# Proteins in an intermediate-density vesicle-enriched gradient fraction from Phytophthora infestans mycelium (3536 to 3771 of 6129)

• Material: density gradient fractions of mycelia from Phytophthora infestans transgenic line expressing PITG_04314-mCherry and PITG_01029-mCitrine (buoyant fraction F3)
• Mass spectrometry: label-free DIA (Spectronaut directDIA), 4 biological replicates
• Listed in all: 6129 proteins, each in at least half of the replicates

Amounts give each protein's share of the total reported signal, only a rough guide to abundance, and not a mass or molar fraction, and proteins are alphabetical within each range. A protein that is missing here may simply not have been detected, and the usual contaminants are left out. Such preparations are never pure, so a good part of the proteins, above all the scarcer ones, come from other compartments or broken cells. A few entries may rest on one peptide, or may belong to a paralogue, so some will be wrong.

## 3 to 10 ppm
• Mitochondrial Protein Translocase (MPT) Family (PITG_00054) [transcript=PITG_00054-t26_1]
• conserved hypothetical protein (PITG_00184) [transcript=PITG_00184-t26_1]
• protein kinase, putative (PITG_00187) [transcript=PITG_00187-t26_1]
• kinesin-like protein (PITG_00188) [transcript=PITG_00188-t26_1]
• conserved hypothetical protein (PITG_00280) [transcript=PITG_00280-t26_1]
• haustorium-specific membrane protein, putative (PITG_00375) [transcript=PITG_00375-t26_1]
• conserved hypothetical protein (PITG_00398) [transcript=PITG_00398-t26_1]
• conserved hypothetical protein (PITG_00468) [transcript=PITG_00468-t26_1]
• conserved hypothetical protein (PITG_00502) [transcript=PITG_00502-t26_1]
• conserved hypothetical protein (PITG_00590) [transcript=PITG_00590-t26_1]
• conserved hypothetical protein (PITG_00630) [transcript=PITG_00630-t26_1]
• conserved hypothetical protein (PITG_00637) [transcript=PITG_00637-t26_1]
• conserved hypothetical protein (PITG_00770) [transcript=PITG_00770-t26_1]
• pseudouridylate synthase, putative (PITG_01035) [transcript=PITG_01035-t26_1]
• folylpolyglutamate synthase, putative (PITG_01065) [transcript=PITG_01065-t26_1]
• conserved hypothetical protein (PITG_01133) [transcript=PITG_01133-t26_1]
• glucan 1,3-beta-glucosidase, putative (PITG_01164) [transcript=PITG_01164-t26_1]
• methionine-R-sulfoxide reductase (PITG_01172) [transcript=PITG_01172-t26_1]
• xaa-Pro aminopeptidase, putative (PITG_01206) [transcript=PITG_01206-t26_1]
• hypothetical protein (PITG_01216) [transcript=PITG_01216-t26_1]
• nucleoporin NUP85-like protein (PITG_01257) [transcript=PITG_01257-t26_1]
• conserved hypothetical protein (PITG_01280) [transcript=PITG_01280-t26_1]
• conserved hypothetical protein (PITG_01287) [transcript=PITG_01287-t26_1]
• peptidyl-prolyl isomerase FKBP12 (PITG_01310) [transcript=PITG_01310-t26_1]
• conserved hypothetical protein (PITG_01335) [transcript=PITG_01335-t26_1]
• conserved hypothetical protein (PITG_01401) [transcript=PITG_01401-t26_1]
• Major Facilitator Superfamily (MFS) (PITG_01608) [transcript=PITG_01608-t26_1]
• conserved hypothetical protein (PITG_01749) [transcript=PITG_01749-t26_1]
• negative elongation factor, putative (PITG_01756) [transcript=PITG_01756-t26_1]
• enoyl- (PITG_01970) [transcript=PITG_01970-t26_1]
• conserved hypothetical protein (PITG_02023) [transcript=PITG_02023-t26_1]
• conserved hypothetical protein (PITG_02027) [transcript=PITG_02027-t26_1]
• Equilibrative Nucleoside Transporter (ENT) Family (PITG_02036) [transcript=PITG_02036-t26_1]
• DNA primase small subunit, putative (PITG_02054) [transcript=PITG_02054-t26_1]
• conserved hypothetical protein (PITG_02127) [transcript=PITG_02127-t26_1]
• conserved hypothetical protein (PITG_02196) [transcript=PITG_02196-t26_1]
• conserved hypothetical protein (PITG_02199) [transcript=PITG_02199-t26_1]
• isovaleryl-CoA dehydrogenase, putative (PITG_02253) [transcript=PITG_02253-t26_1]
• conserved hypothetical protein (PITG_02281) [transcript=PITG_02281-t26_1]
• chromatin-remodeling complex ATPase chain, putative (PITG_02286) [transcript=PITG_02286-t26_1]
• conserved hypothetical protein (PITG_02454) [transcript=PITG_02454-t26_1]
• HECT E3 ubiquitin ligase, putative (PITG_02497) [transcript=PITG_02497-t26_1]
• tRNA-dihydrouridine synthase 3 (PITG_02557) [transcript=PITG_02557-t26_1]
• conserved hypothetical protein (PITG_02628) [transcript=PITG_02628-t26_1]
• calcineurin-like phosphoesterase, putative (PITG_02683) [transcript=PITG_02683-t26_1]
• conserved hypothetical protein (PITG_02733) [transcript=PITG_02733-t26_1]
• conserved hypothetical protein (PITG_02800) [transcript=PITG_02800-t26_1]
• selenoprotein O, putative (PITG_02894) [transcript=PITG_02894-t26_1]
• conserved hypothetical protein (PITG_03104) [transcript=PITG_03104-t26_1]
• conserved hypothetical protein (PITG_03476) [transcript=PITG_03476-t26_1]
• nucleolar protein, putative (PITG_03548) [transcript=PITG_03548-t26_1]
• Poly(A) polymerase, putative (PITG_03778) [transcript=PITG_03778-t26_1]
• tRNA wybutosine-synthesizing protein, putative (PITG_03780) [transcript=PITG_03780-t26_1]
• conserved hypothetical protein (PITG_03781) [transcript=PITG_03781-t26_1]
• D-cysteine desulfhydrase, putative (PITG_03814) [transcript=PITG_03814-t26_1]
• myosin-like protein (PITG_03825) [transcript=PITG_03825-t26_1]
• Mitochondrial Protein Translocase (MPT) Family (PITG_03852) [transcript=PITG_03852-t26_1]
• conserved hypothetical protein (PITG_04485) [transcript=PITG_04485-t26_1]
• conserved hypothetical protein (PITG_04710) [transcript=PITG_04710-t26_1]
• crinkler (CRN) family protein, putative (PITG_04764) [transcript=PITG_04764-t26_1]
• conserved hypothetical protein (PITG_04974) [transcript=PITG_04974-t26_1]
• conserved hypothetical protein (PITG_04978) [transcript=PITG_04978-t26_1]
• conserved hypothetical protein (PITG_05168) [transcript=PITG_05168-t26_1]
• conserved hypothetical protein (PITG_05195) [transcript=PITG_05195-t26_1]
• 2-nitropropane dioxygenase, putative (PITG_05196) [transcript=PITG_05196-t26_1]
• conserved hypothetical protein (PITG_05226) [transcript=PITG_05226-t26_1]
• hypothetical protein (PITG_05258) [transcript=PITG_05258-t26_1]
• conserved hypothetical protein (PITG_05383) [transcript=PITG_05383-t26_1]
• conserved hypothetical protein (PITG_05659) [transcript=PITG_05659-t26_1]
• vacuolar protein sorting-associated protein, putative (PITG_05667) [transcript=PITG_05667-t26_1]
• conserved hypothetical protein (PITG_05689) [transcript=PITG_05689-t26_1]
• conserved hypothetical protein (PITG_05740) [transcript=PITG_05740-t26_1]
• structural maintenance of chromosomes protein, putative (PITG_05757) [transcript=PITG_05757-t26_1]
• Cullin family protein, putative (PITG_05762) [transcript=PITG_05762-t26_1]
• conserved hypothetical protein (PITG_05945) [transcript=PITG_05945-t26_1]
• conserved hypothetical protein (PITG_06121) [transcript=PITG_06121-t26_1]
• conserved hypothetical protein (PITG_06127) [transcript=PITG_06127-t26_1]
• cysteine synthase, putative (PITG_06267) [transcript=PITG_06267-t26_1]
• N-terminal acetyltransferase complex ARD1 subunit (PITG_06343) [transcript=PITG_06343-t26_1]
• conserved hypothetical protein (PITG_06388) [transcript=PITG_06388-t26_1]
• conserved hypothetical protein (PITG_06390) [transcript=PITG_06390-t26_1]
• serine/threonine protein phosphatase 2A (PITG_06594) [transcript=PITG_06594-t26_1]
• hypothetical protein (PITG_06613) [transcript=PITG_06613-t26_1]
• Drug/Metabolite Transporter (DMT) Superfamily (PITG_06637) [transcript=PITG_06637-t26_1]
• lysocardiolipin acyltransferase, putative (PITG_06638) [transcript=PITG_06638-t26_1]
• conserved hypothetical protein (PITG_06816) [transcript=PITG_06816-t26_1]
• peptidase, putative (PITG_06890) [transcript=PITG_06890-t26_1]
• conserved hypothetical protein (PITG_06941) [transcript=PITG_06941-t26_1]
• conserved hypothetical protein (PITG_07009) [transcript=PITG_07009-t26_1]
• protein kinase, putative (PITG_07022) [transcript=PITG_07022-t26_1]
• HECT E3 ubiquitin ligase, putative (PITG_07230) [transcript=PITG_07230-t26_1]
• mitogen-activated protein kinase (PITG_07274) [transcript=PITG_07274-t26_1]
• WD domain-containing protein (PITG_07282) [transcript=PITG_07282-t26_1]
• conserved hypothetical protein (PITG_07314) [transcript=PITG_07314-t26_1]
• conserved hypothetical protein (PITG_07409) [transcript=PITG_07409-t26_1]
• conserved hypothetical protein (PITG_07483) [transcript=PITG_07483-t26_1]
• secreted RxLR effector peptide protein, putative (PITG_07550) [transcript=PITG_07550-t26_1]
• conserved hypothetical protein (PITG_07653) [transcript=PITG_07653-t26_1]
• conserved hypothetical protein (PITG_07695) [transcript=PITG_07695-t26_1]
• translation initiation factor eIF-2B subunit gamma, putative (PITG_07839) [transcript=PITG_07839-t26_1]
• PLAC8 family protein (PITG_07917) [transcript=PITG_07917-t26_1]
• glutamate-cysteine ligase catalytic subunit, putative (PITG_07991) [transcript=PITG_07991-t26_1]
• methyltransferase WBSCR22 (PITG_07993) [transcript=PITG_07993-t26_1]
• conserved hypothetical protein (PITG_08009) [transcript=PITG_08009-t26_1]
• ATP-binding Cassette (ABC) Superfamily (PITG_08179) [transcript=PITG_08179-t26_1]
• ATP-dependent RNA helicase, putative (PITG_08316) [transcript=PITG_08316-t26_1]
• ubiquitin-conjugating enzyme E2 (PITG_08327) [transcript=PITG_08327-t26_1]
• peptidyl-prolyl cis-trans isomerase-like protein (PITG_08368) [transcript=PITG_08368-t26_1]
• valyl-tRNA synthetase (PITG_08369) [transcript=PITG_08369-t26_1]
• exonuclease, putative (PITG_08447) [transcript=PITG_08447-t26_1]
• conserved hypothetical protein (PITG_08469) [transcript=PITG_08469-t26_1]
• 3-methyl-2-oxobutanoate hydroxymethyltransferase (PITG_08669) [transcript=PITG_08669-t26_1]
• conserved hypothetical protein (PITG_08673) [transcript=PITG_08673-t26_1]
• conserved hypothetical protein (PITG_08776) [transcript=PITG_08776-t26_1]
• conserved hypothetical protein (PITG_08777) [transcript=PITG_08777-t26_1]
• conserved hypothetical protein (PITG_08793) [transcript=PITG_08793-t26_1]
• conserved hypothetical protein (PITG_08932) [transcript=PITG_08932-t26_1]
• rRNA methyltransferase, putative (PITG_09243) [transcript=PITG_09243-t26_1]
• conserved hypothetical protein (PITG_09260) [transcript=PITG_09260-t26_1]
• conserved hypothetical protein (PITG_09439) [transcript=PITG_09439-t26_1]
• ADP-ribosylation factor-related protein, putative (PITG_09507) [transcript=PITG_09507-t26_1]
• conserved hypothetical protein (PITG_09567) [transcript=PITG_09567-t26_1]
• conserved hypothetical protein (PITG_09723) [transcript=PITG_09723-t26_1]
• secreted RxLR effector peptide protein, putative (PITG_09732) [transcript=PITG_09732-t26_1]
• dentin sialophosphoprotein-like protein (PITG_09768) [transcript=PITG_09768-t26_1]
• regulator of chromosome condensation (RCC1)-like protein (PITG_09855) [transcript=PITG_09855-t26_1]
• tRNA (adenine-N(1)-)-methyltransferase non-catalytic subunit trm6, putative (PITG_09866) [transcript=PITG_09866-t26_1]
• conserved hypothetical protein (PITG_09876) [transcript=PITG_09876-t26_1]
• patatin-like phospholipase, putative (PITG_09954) [transcript=PITG_09954-t26_1]
• polycomb-like protein (PITG_10068) [transcript=PITG_10068-t26_1]
• uroporphyrinogen-III synthase, putative (PITG_10080) [transcript=PITG_10080-t26_1]
• conserved hypothetical protein (PITG_10098) [transcript=PITG_10098-t26_1]
• conserved hypothetical protein (PITG_10201) [transcript=PITG_10201-t26_1]
• ADP-ribosylation factor family (PITG_10212) [transcript=PITG_10212-t26_1]
• conserved hypothetical protein (PITG_10275) [transcript=PITG_10275-t26_1]
• conserved hypothetical protein (PITG_10382) [transcript=PITG_10382-t26_1]
• conserved hypothetical protein (PITG_10463) [transcript=PITG_10463-t26_1]
• conserved hypothetical protein (PITG_10479) [transcript=PITG_10479-t26_1]
• translation initiation factor eIF-2B subunit beta, putative (PITG_10480) [transcript=PITG_10480-t26_1]
• nonsense transcript regulator (PITG_10817) [transcript=PITG_10817-t26_1]
• conserved hypothetical protein (PITG_10864) [transcript=PITG_10864-t26_1]
• conserved hypothetical protein (PITG_11016) [transcript=PITG_11016-t26_1]
• protein phosphatase, putative (PITG_11044) [transcript=PITG_11044-t26_1]
• conserved hypothetical protein (PITG_11119) [transcript=PITG_11119-t26_1]
• histone-binding protein RBBP7 (PITG_11169) [transcript=PITG_11169-t26_1]
• anoctamin-like protein (PITG_11203) [transcript=PITG_11203-t26_1]
• conserved hypothetical protein (PITG_11263) [transcript=PITG_11263-t26_1]
• voltage-gated potassium channel subunit beta, putative (PITG_11638) [transcript=PITG_11638-t26_1]
• voltage-gated potassium channel subunit beta, putative (PITG_11643) [transcript=PITG_11643-t26_1]
• conserved hypothetical protein (PITG_11676) [transcript=PITG_11676-t26_1]
• conserved hypothetical protein (PITG_11765) [transcript=PITG_11765-t26_1]
• conserved hypothetical protein (PITG_11792) [transcript=PITG_11792-t26_1]
• SUMO-activating enzyme (SAE), putative (PITG_11869) [transcript=PITG_11869-t26_1]
• conserved hypothetical protein (PITG_11891) [transcript=PITG_11891-t26_1]
• acetyltransferase (GNAT) family protein, putative (PITG_11914) [transcript=PITG_11914-t26_1]
• conserved hypothetical protein (PITG_11971) [transcript=PITG_11971-t26_1]
• conserved hypothetical protein (PITG_11980) [transcript=PITG_11980-t26_1]
• peroxisomal targeting signal 1 receptor, putative (PITG_12110) [transcript=PITG_12110-t26_1]
• conserved hypothetical protein (PITG_12241) [transcript=PITG_12241-t26_1]
• rRNA-processing protein, putative (PITG_12292) [transcript=PITG_12292-t26_1]
• palmitoyltransferase, putative (PITG_12472) [transcript=PITG_12472-t26_1]
• type I inositol-3,4-bisphosphate 4-phosphatase, putative (PITG_12548) [transcript=PITG_12548-t26_1]
• porphobilinogen deaminase (PITG_12930) [transcript=PITG_12930-t26_1]
• conserved hypothetical protein (PITG_12949) [transcript=PITG_12949-t26_1]
• nitrite reductase (PITG_13013) [transcript=PITG_13013-t26_1]
• conserved hypothetical protein (PITG_13166) [transcript=PITG_13166-t26_1]
• glutathione reductase (PITG_13427) [transcript=PITG_13427-t26_1]
• conserved hypothetical protein (PITG_13438) [transcript=PITG_13438-t26_1]
• urocanase, putative (PITG_13490) [transcript=PITG_13490-t26_1]
• conserved hypothetical protein (PITG_13620) [transcript=PITG_13620-t26_1]
• Hect domain-containing protein, putative (PITG_13803) [transcript=PITG_13803-t26_1]
• conserved hypothetical protein (PITG_13827) [transcript=PITG_13827-t26_1]
• conserved hypothetical protein (PITG_13852) [transcript=PITG_13852-t26_1]
• conserved hypothetical protein (PITG_13988) [transcript=PITG_13988-t26_1]
• zinc (Zn2)-Iron (Fe2) Permease (ZIP) family (PITG_14067) [transcript=PITG_14067-t26_1]
• conserved hypothetical protein (PITG_14106) [transcript=PITG_14106-t26_1]
• calcium-transporting ATPase sarcoplasmic/endoplasmic reticulum type, putative (PITG_14230) [transcript=PITG_14230-t26_1]
• conserved hypothetical protein (PITG_14257) [transcript=PITG_14257-t26_1]
• isoprenylcysteine carboxyl methyltransferase, putative (PITG_14497) [transcript=PITG_14497-t26_1]
• conserved hypothetical protein (PITG_14558) [transcript=PITG_14558-t26_1]
• 60S ribosome subunit biogenesis protein NIP7 (PITG_14912) [transcript=PITG_14912-t26_1]
• conserved hypothetical protein (PITG_14944) [transcript=PITG_14944-t26_1]
• hypothetical protein (PITG_15137) [transcript=PITG_15137-t26_1]
• cell differentiation protein rcd1 (PITG_15281) [transcript=PITG_15281-t26_1]
• conserved hypothetical protein (PITG_15288) [transcript=PITG_15288-t26_1]
• conserved hypothetical protein (PITG_15445) [transcript=PITG_15445-t26_1]
• conserved hypothetical protein (PITG_15688) [transcript=PITG_15688-t26_1]
• conserved hypothetical protein (PITG_15785) [transcript=PITG_15785-t26_1]
• DNA primase, putative (PITG_15868) [transcript=PITG_15868-t26_1]
• guanylate-binding protein, putative (PITG_15884) [transcript=PITG_15884-t26_1]
• epoxide hydrolase, putative (PITG_15955) [transcript=PITG_15955-t26_1]
• glyoxylate/hydroxypyruvate reductase A, putative (PITG_16083) [transcript=PITG_16083-t26_1]
• Rab3 GTPase-activating protein catalytic subunit, putative (PITG_16179) [transcript=PITG_16179-t26_1]
• conserved hypothetical protein (PITG_16206) [transcript=PITG_16206-t26_1]
• HECT E3 ubiquitin ligase, putative (PITG_16225) [transcript=PITG_16225-t26_1]
• conserved hypothetical protein (PITG_16775) [transcript=PITG_16775-t26_1]
• tubulin-specific chaperone D, putative (PITG_16797) [transcript=PITG_16797-t26_1]
• conserved oligomeric Golgi complex subunit, putative (PITG_16969) [transcript=PITG_16969-t26_1]
• malonyl-CoA decarboxylase (MCD), putative (PITG_17071) [transcript=PITG_17071-t26_1]
• conserved hypothetical protein (PITG_17430) [transcript=PITG_17430-t26_1]
• Drug/Metabolite Transporter (DMT) Superfamily (PITG_17484) [transcript=PITG_17484-t26_1]
• crinkler (CRN) family protein, putative (PITG_17527) [transcript=PITG_17527-t26_1]
• conserved hypothetical protein (PITG_17597) [transcript=PITG_17597-t26_1]
• poly (PITG_17599) [transcript=PITG_17599-t26_1]
• conserved hypothetical protein (PITG_17982) [transcript=PITG_17982-t26_1]
• conserved hypothetical protein (PITG_18017) [transcript=PITG_18017-t26_1]
• bifunctional polynucleotide phosphatase/kinase, putative (PITG_18063) [transcript=PITG_18063-t26_1]
• alkaline phosphatase, putative (PITG_18083) [transcript=PITG_18083-t26_1]
• Crinkler (CRN) family protein (PITG_18140) [transcript=PITG_18140-t26_1]
• conserved hypothetical protein (PITG_18161) [transcript=PITG_18161-t26_1]
• conserved hypothetical protein (PITG_18184) [transcript=PITG_18184-t26_1]
• choline/Carnitine O-acyltransferase, putative (PITG_18366) [transcript=PITG_18366-t26_1]
• thioredoxin reductase 1 (PITG_18452) [transcript=PITG_18452-t26_1]
• polycomb protein, putative (PITG_18623) [transcript=PITG_18623-t26_1]
• uracil-DNA glycosylase (PITG_18891) [transcript=PITG_18891-t26_1]
• conserved hypothetical protein (PITG_18973) [transcript=PITG_18973-t26_1]
• tRNA nucleotidyltransferase, putative (PITG_18998) [transcript=PITG_18998-t26_1]
• protein kinase, putative (PITG_19041) [transcript=PITG_19041-t26_1]
• conserved hypothetical protein (PITG_19110) [transcript=PITG_19110-t26_1]
• conserved hypothetical protein (PITG_19176) [transcript=PITG_19176-t26_1]
• 2-oxoglutarate dehydrogenase, putative (PITG_19191) [transcript=PITG_19191-t26_1]
• conserved hypothetical protein (PITG_19762) [transcript=PITG_19762-t26_1]
• conserved hypothetical protein (PITG_19813) [transcript=PITG_19813-t26_1]
• conserved hypothetical protein (PITG_19857) [transcript=PITG_19857-t26_1]
• vacuolar protein sorting-associated protein, putative (PITG_20200) [transcript=PITG_20200-t26_1]
• Amino Acid/Auxin Permease (AAAP) Family (PITG_20370) [transcript=PITG_20370-t26_1]
• AhpC/TSA family Redoxin, putative (PITG_20585) [transcript=PITG_20585-t26_1]
• condensin complex subunit, putative (PITG_20928) [transcript=PITG_20928-t26_1]
• LAG1 longevity assurance (PITG_21055) [transcript=PITG_21055-t26_1]
• conserved hypothetical protein (PITG_21146) [transcript=PITG_21146-t26_1]
• conserved hypothetical protein (PITG_21458) [transcript=PITG_21458-t26_1]
• conserved hypothetical protein (PITG_21521) [transcript=PITG_21521-t26_1]
• P-type ATPase (P-ATPase) Superfamily (PITG_22124) [transcript=PITG_22124-t26_1]
• methylenetetrahydrofolate reductase, putative (PITG_22381) [transcript=PITG_22381-t26_1]
• general transcription factor IIH subunit, putative (PITG_23065) [transcript=PITG_23065-t26_1]
• conserved hypothetical protein (PITG_23191) [transcript=PITG_23191-t26_1]